## Amuc_1656 (Uncharacterized protein) in Akkermansia muciniphila [B2UM31]

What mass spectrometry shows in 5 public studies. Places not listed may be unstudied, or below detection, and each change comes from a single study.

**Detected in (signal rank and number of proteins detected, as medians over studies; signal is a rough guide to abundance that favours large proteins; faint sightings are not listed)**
* cultured cells [rank 91 of 710 (3 studies, 54 to 300)]
* feces (Mus musculus with Bacteroides caecimuris with Akkermansia muciniphila) [rank 1200 of 3900 (1 study)]

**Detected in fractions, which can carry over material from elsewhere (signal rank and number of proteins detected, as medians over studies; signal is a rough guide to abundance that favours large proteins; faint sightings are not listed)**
* cultured cells, extracellular vesicles [rank 220 of 1200 (1 study)]

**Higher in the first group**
* added Akkermansia muciniphila vs Bacteroides caecimuris alone, in control mice [feces of gnotobiotic mice colonized with Bacteroides caecimuris]: quantified only in wild type, +Akkermansia (n=6)
* added Akkermansia muciniphila vs Bacteroides caecimuris alone, in Hsp60-deleted mice [feces of gnotobiotic mice colonized with Bacteroides caecimuris]: quantified only in Hsp60 deletion, +Akkermansia (n=6)

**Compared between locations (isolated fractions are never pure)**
* extracellular vesicles vs EV-free supernatant [secreted fractions of Akkermansia muciniphila culture medium]: 27× higher (n=3)